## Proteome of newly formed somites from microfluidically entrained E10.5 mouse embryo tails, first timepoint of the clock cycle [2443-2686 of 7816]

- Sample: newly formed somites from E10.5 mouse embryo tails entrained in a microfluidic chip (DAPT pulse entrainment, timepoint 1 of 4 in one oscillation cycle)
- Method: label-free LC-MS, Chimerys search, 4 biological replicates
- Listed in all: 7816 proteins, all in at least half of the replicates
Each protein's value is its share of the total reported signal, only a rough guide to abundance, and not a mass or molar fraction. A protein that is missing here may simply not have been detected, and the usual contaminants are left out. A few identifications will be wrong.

rank	gene name	name	abundance (ppm)
2443	Leo1	RNA polymerase-associated protein LEO1	39
2444	Ndufs8	NADH dehydrogenase [ubiquinone] iron-sulfur protein 8, mitochondrial	39
2445	Prrc1	Protein PRRC1	39
2446	Srcap	Snf2-related CREBBP activator protein	39
2447	Thada	tRNA (32-2'-O)-methyltransferase regulator THADA	39
2448	Eefsec	Selenocysteine-specific elongation factor	39
2449	Acat1	Acetyl-CoA acetyltransferase, mitochondrial	39
2450	0610010K14Rik	RIKEN cDNA 0610010K14 gene	39
2451	Wdr37	Putative uncharacterized protein	39
2452	Thyn1	Thymocyte nuclear protein 1	39
2453	Ndc80	Kinetochore protein NDC80 homolog	39
2454	Ctdspl2	CTD small phosphatase-like protein 2	39
2455	Tia1	Cytotoxic granule associated RNA binding protein TIA1	39
2456	Mycbp2	E3 ubiquitin-protein ligase MYCBP2	39
2457	H2ax	Histone H2AX	39
2458	Wdr11	Bromodomain and WD repeat domain containing 2, isoform CRA_a	39
2459	Stk38	Serine/threonine-protein kinase 38	39
2460	Notch1	Neurogenic locus notch homolog protein 1	39
2461	Rbm27	RNA-binding protein 27	39
2462	Phldb2	Pleckstrin homology-like domain family B member 2	39
2463	Sptbn2	Spectrin beta chain	39
2464	Igfbp2	Insulin-like growth factor-binding protein 2	39
2465	Q9D937	Uncharacterized protein C11orf98 homolog	39
2466	Dock11	Dedicator of cytokinesis protein 11	39
2467	Slc25a12	Electrogenic aspartate/glutamate antiporter SLC25A12, mitochondrial	39
2468	Vps26a	Vacuolar protein sorting-associated protein 26A	39
2469	Znrd2	Protein ZNRD2	39
2470	Ctsl	Procathepsin L	39
2471	Elp4	Elongator complex protein 4	39
2472	Pcid2	Pcid2 protein	39
2473	Uhrf2	E3 ubiquitin-protein ligase UHRF2	38
2474	Arid1b	AT-rich interactive domain-containing protein 1B	38
2475	Lypla1	Acyl-protein thioesterase 1	38
2476	Jmjd6	Phosphatidylserine receptor transcript variant 2	38
2477	Cux1	Protein CASP	38
2478	Riox2	Ribosomal oxygenase 2	38
2479	Ankrd17	Ankyrin repeat domain-containing protein 17	38
2480	Clip2	CAP-Gly domain-containing linker protein 2	38
2481	Chchd6	MICOS complex subunit Mic25	38
2482	Adprs	ADP-ribosylhydrolase ARH3	38
2483	Zwint	Outer kinetochore KNL1 complex subunit ZWINT	38
2484	Setd1a	Histone-lysine N-methyltransferase SETD1A	38
2485	Ndufa5	NADH dehydrogenase [ubiquinone] 1 alpha subcomplex subunit 5	38
2486	Nipsnap2	Protein NipSnap homolog 2	38
2487	Fbxw8	F-box/WD repeat-containing protein 8	38
2488	Lhpp	Phospholysine phosphohistidine inorganic pyrophosphate phosphatase	38
2489	Gga2	Putative uncharacterized protein	38
2490	Setd3	Actin-histidine N-methyltransferase	38
2491	Polr1b	DNA-directed RNA polymerase I subunit RPA2	38
2492	Rpl7l1	Large ribosomal subunit protein uL30-like 1	38
2493	Pmvk	Phosphomevalonate kinase	38
2494	Mak16	Protein MAK16 homolog	38
2495	Atp6v1c1	V-type proton ATPase subunit C 1	38
2496	Rock1	Rho-associated protein kinase 1	38
2497	Phax	Phosphorylated adapter RNA export protein	38
2498	Virma	RIKEN cDNA 1110037F02 gene	38
2499	Maz	Myc-associated zinc finger protein	38
2500	Smndc1	Survival of motor neuron-related-splicing factor 30	38
2501	Mre11a	Meiotic recombination 11 homolog A (S. cerevisiae), isoform CRA_c	38
2502	Tax1bp1	Tax1-binding protein 1 homolog	38
2503	Ank3	Ankyrin-3	38
2504	Mrps31	Small ribosomal subunit protein mS31	38
2505	Pom121	Nuclear envelope pore membrane protein POM 121	38
2506	Gosr2	Golgi SNAP receptor complex member 2	38
2507	Pacs1	Phosphofurin acidic cluster sorting protein 1	38
2508	Sulf2	MKIAA1247 protein	38
2509	Atp13a1	Endoplasmic reticulum transmembrane helix translocase	38
2510	Gcc2	GRIP and coiled-coil domain-containing protein 2	38
2511	Dynlrb1	Dynein light chain roadblock	38
2512	Ahdc1	Transcription factor Gibbin	38
2513	Mrps7	Small ribosomal subunit protein uS7m	38
2514	Parg	Poly(ADP-ribose) glycohydrolase	38
2515	Ccdc88a	Girdin	38
2516	Uap1	Putative uncharacterized protein	38
2517	Cmas	Cytidine monophospho-N-acetylneuraminic acid synthetase	38
2518	Emg1	EMG1 nucleolar protein homolog (S. cerevisiae), isoform CRA_a	38
2519	Cdk17	Cyclin-dependent kinase 17	38
2520	Cstb	Cystatin-B	38
2521	Rab34	Ras-related protein Rab-34	38
2522	Rab8a	RAB8A, member RAS oncogene family, isoform CRA_a	37
2523	Smad5	Mothers against decapentaplegic homolog 5	37
2524	Ap1m1	AP-1 complex subunit mu-1	37
2525	Sh3glb1	Endophilin-B1	37
2526	Morf4l1	Mortality factor 4-like protein 1	37
2527	Atp5mj	ATP synthase F(0) complex subunit j, mitochondrial	37
2528	Ints6	Integrator complex subunit 6	37
2529	Wdr4	tRNA (guanine-N(7)-)-methyltransferase non-catalytic subunit WDR4	37
2530	Cth	Cystathionine gamma-lyase	37
2531	Cpd	Carboxypeptidase D	37
2532	Cd2bp2	MKIAA1178 protein	37
2533	Mettl16	Methyltransferase-like protein	37
2534	Mri1	Methylthioribose-1-phosphate isomerase	37
2535	Acadsb	Acyl-Coenzyme A dehydrogenase, short/branched chain	37
2536	Usp48	Ubiquitin carboxyl-terminal hydrolase 48	37
2537	Nelfb	Negative elongation factor B	37
2538	Zfp622	Cytoplasmic 60S subunit biogenesis factor ZNF622	37
2539	Ccnb1	Putative uncharacterized protein	37
2540	Rab1b	Putative uncharacterized protein	37
2541	Haus7	HAUS augmin-like complex subunit 7	37
2542	Nop53	Ribosome biogenesis protein NOP53	37
2543	Spice1	Spindle and centriole-associated protein 1	37
2544	Osbpl9	Oxysterol-binding protein	37
2545	Trmt5	tRNA (guanine(37)-N(1))-methyltransferase	37
2546	Homer3	Homer protein homolog 3	37
2547	Tm9sf3	Transmembrane 9 superfamily member	37
2548	Pygl	Alpha-1,4 glucan phosphorylase	37
2549	Psph	Phosphoserine phosphatase	37
2550	Mvd	Diphosphomevalonate decarboxylase	37
2551	Mrpl1	Large ribosomal subunit protein uL1m	37
2552	Cdk9	Cyclin-dependent kinase 9	37
2553	Pgp	Glycerol-3-phosphate phosphatase	37
2554	Srp19	Putative uncharacterized protein	37
2555	Nup58	Nucleoporin p58/p45	37
2556	Prcc	Papillary renal cell carcinoma (Translocation-associated)	37
2557	Pcolce	Procollagen C-endopeptidase enhancer 1	37
2558	Ing3	Inhibitor of growth protein 3	37
2559	Ndufa12	NADH dehydrogenase [ubiquinone] 1 alpha subcomplex subunit 12	36
2560	Cnpy3	Protein canopy homolog 3	36
2561	Sf3b4	Splicing factor 3B subunit 4	36
2562	Lef1	Lef1 protein	36
2563	Arpp19	cAMP-regulated phosphoprotein 19	36
2564	Plod3	Multifunctional procollagen lysine hydroxylase and glycosyltransferase LH3	36
2565	Arhgap17	Rho GTPase-activating protein 17	36
2566	Dpysl4	Dihydropyrimidinase-related protein 4	36
2567	Fkbp2	Peptidyl-prolyl cis-trans isomerase FKBP2	36
2568	Rela	Transcription factor p65	36
2569	Rabggta	Putative uncharacterized protein	36
2570	Rnaseh2a	Ribonuclease H2 subunit A	36
2571	Lancl2	LanC-like protein 2	36
2572	Arhgef40	Rho guanine nucleotide exchange factor 40	36
2573	Trappc3	Trafficking protein particle complex subunit 3	36
2574	Atox1	Copper transport protein ATOX1	36
2575	Inpp5f	Phosphatidylinositide phosphatase SAC2	36
2576	Lss	Lanosterol synthase	36
2577	Mthfd2	Bifunctional methylenetetrahydrofolate dehydrogenase/cyclohydrolase, mitochondrial	36
2578	Map4k5	Mitogen-activated protein kinase kinase kinase kinase	36
2579	Crlf3	Cytokine receptor-like factor 3	36
2580	Mark2	Non-specific serine/threonine protein kinase	36
2581	Dhx16	DEAH (Asp-Glu-Ala-His) box polypeptide 16	36
2582	Tex30	Testis-expressed protein 30	36
2583	Nelfa	Putative uncharacterized protein	36
2584	Cemip2	Cell surface hyaluronidase	36
2585	Acp6	Lysophosphatidic acid phosphatase type 6	36
2586	Ndufs7	NADH dehydrogenase [ubiquinone] iron-sulfur protein 7, mitochondrial	36
2587	Gpkow	G-patch domain and KOW motifs-containing protein	36
2588	Utp25	U3 small nucleolar RNA-associated protein 25 homolog	36
2589	Mrps35	28S ribosomal protein S35, mitochondrial	36
2590	Dctn4	Putative uncharacterized protein	36
2591	Smad4	Mothers against decapentaplegic homolog 4	36
2592	Cpm	Carboxypeptidase M	36
2593	Chst14	Carbohydrate sulfotransferase 14	36
2594	Rnf214	RING finger protein 214	36
2595	Pip4k2b	Phosphatidylinositol 5-phosphate 4-kinase type-2 beta	36
2596	Scyl1	N-terminal kinase-like protein	36
2597	Xrn1	5'-3' exoribonuclease 1	36
2598	Pak1	Serine/threonine-protein kinase PAK 1	36
2599	Nkrf	NF-kappa-B-repressing factor	36
2600	Ldb1	LIM domain-binding protein 1	36
2601	Tomm22	Mitochondrial import receptor subunit TOM22 homolog	36
2602	Nek7	Serine/threonine-protein kinase Nek7	36
2603	Terf2	Telomeric repeat-binding factor 2	36
2604	Tmem214	Transmembrane protein 214	36
2605	Stn1	CST complex subunit STN1	35
2606	Ufl1	E3 UFM1-protein ligase 1	35
2607	Niban2	Protein Niban 2	35
2608	Ndufv2	NADH dehydrogenase [ubiquinone] flavoprotein 2, mitochondrial	35
2609	Capn1	Calpain-1 catalytic subunit	35
2610	Phf3	PHD finger protein 3	35
2611	Sh3pxd2b	SH3 and PX domain-containing protein 2B	35
2612	Aldh4a1	Delta-1-pyrroline-5-carboxylate dehydrogenase, mitochondrial	35
2613	Sde2	Splicing regulator SDE2	35
2614	Herc4	Probable E3 ubiquitin-protein ligase HERC4	35
2615	Selenbp1	Methanethiol oxidase	35
2616	Coro7	Coronin-7	35
2617	Dab2ip	Disabled homolog 2-interacting protein	35
2618	Actr10	Actin-related protein 10	35
2619	Rad1	Cell cycle checkpoint protein RAD1	35
2620	Atp6v0d1	V-type proton ATPase subunit d 1	35
2621	Tbl2	Transducin beta-like protein 2	35
2622	Sec63	Translocation protein SEC63 homolog	35
2623	Ppil2	RING-type E3 ubiquitin-protein ligase PPIL2	35
2624	Ptgfrn	Prostaglandin F2 receptor negative regulator	35
2625	Trps1	Zinc finger transcription factor Trps1	35
2626	Coasy	Bifunctional coenzyme A synthase	35
2627	Plekha5	Pleckstrin homology domain-containing, family A member 5	35
2628	Dnaaf10	Dynein axonemal assembly factor 10	35
2629	Zfp362	Zinc finger protein 362	35
2630	Ltn1	E3 ubiquitin-protein ligase listerin	35
2631	Polb	DNA polymerase beta	35
2632	Gmppb	Mannose-1-phosphate guanylyltransferase catalytic subunit beta	35
2633	Mrpl46	Large ribosomal subunit protein mL46	35
2634	Zmiz1	Zinc finger MIZ domain-containing protein 1	35
2635	Ube3c	Ubiquitin-protein ligase E3C	35
2636	Coa7	Cytochrome c oxidase assembly factor 7	35
2637	Aars2	Alanine--tRNA ligase, mitochondrial	35
2638	Ptpn12	Tyrosine-protein phosphatase non-receptor type 12	35
2639	Ndufb7	NADH dehydrogenase [ubiquinone] 1 beta subcomplex subunit 7	35
2640	Hmg20a	High mobility group protein 20A	35
2641	Rfx1	MHC class II regulatory factor RFX1	35
2642	Aak1	AP2-associated protein kinase 1	35
2643	H2bc26	Histone H2B type 3-B	35
2644	Hibch	3-hydroxyisobutyryl-CoA hydrolase, mitochondrial	34
2645	Mecr	Enoyl-[acyl-carrier-protein] reductase, mitochondrial	34
2646	Kmt2d	Histone-lysine N-methyltransferase	34
2647	Svil	Supervillin	34
2648	Mtch1	Mitochondrial carrier homolog 1	34
2649	Mrpl37	Large ribosomal subunit protein mL37	34
2650	Mtf2	Metal-response element-binding transcription factor 2	34
2651	Znf219	Zinc finger protein 219	34
2652	Fbln2	Fibulin-2	34
2653	Anapc2	MKIAA1406 protein	34
2654	Fhod1	FH1/FH2 domain-containing protein 1	34
2655	Prpf39	Pre-mRNA-processing factor 39	34
2656	Ythdf2	YTH domain-containing family protein 2	34
2657	Jpt1	Jupiter microtubule associated homolog 1	34
2658	Mrpl13	Large ribosomal subunit protein uL13m	34
2659	Mprip	Myosin phosphatase Rho-interacting protein	34
2660	Smap1	Stromal membrane-associated protein 1	34
2661	Polr3a	DNA-directed RNA polymerase subunit	34
2662	Ttf2	Transcription termination factor 2	34
2663	Lxn	Latexin	34
2664	Lancl1	Glutathione S-transferase LANCL1	34
2665	Prmt3	Protein arginine N-methyltransferase 3	34
2666	Plcb3	1-phosphatidylinositol 4,5-bisphosphate phosphodiesterase beta-3	34
2667	Tkfc	Triokinase/FMN cyclase	34
2668	Arhgef12	Rho guanine nucleotide exchange factor 12	34
2669	Ciao1	Probable cytosolic iron-sulfur protein assembly protein CIAO1	34
2670	Naa40	N-alpha-acetyltransferase 40	34
2671	LOC72520	LOC72520 protein	34
2672	Mrpl22	Large ribosomal subunit protein uL22m	34
2673	Pde12	2',5'-phosphodiesterase 12	34
2674	Vcam1	Vascular cell adhesion protein 1	34
2675	Gale	UDP-glucose 4-epimerase	34
2676	Mt2	Metallothionein-2	34
2677	Ube2q1	Ubiquitin-conjugating enzyme E2 Q1	34
2678	Mnat1	CDK-activating kinase assembly factor MAT1	34
2679	Dusp9	Dual specificity protein phosphatase	34
2680	Atp6v1g1	V-type proton ATPase subunit G 1	34
2681	Focad	Focadhesin	34
2682	Cenpv	Centromere protein V	34
2683	Ero1a	ERO1-like protein alpha	34
2684	Magt1	Magnesium transporter protein 1	34
2685	Slc4a1	Anion exchange protein	34
2686	Sap30bp	SAP30-binding protein	34